Danio rerio skp1 S-phase kinase-associated protein 1

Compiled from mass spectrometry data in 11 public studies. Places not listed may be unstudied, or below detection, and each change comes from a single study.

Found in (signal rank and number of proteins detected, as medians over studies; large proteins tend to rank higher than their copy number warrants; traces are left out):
- PAC2 cells	#750 of 6400 (1 study)
- testis	#360 of 1100 (1 study)
- sperm	#910 of 4700 (1 study)
- embryo	#700 of 2700 (2 studies, 560 to 830)
- atrium	#1100 of 5300 (1 study)
- ventricle	#1100 of 5000 (1 study)
- larval trunk	#1200 of 5700 (1 study)
- liver	#1200 of 5200 (1 study)
- endothelial cells	#750 of 2000 (1 study)
- eye	#930 of 2700 (1 study)
- larva	#900 of 1300 (1 study)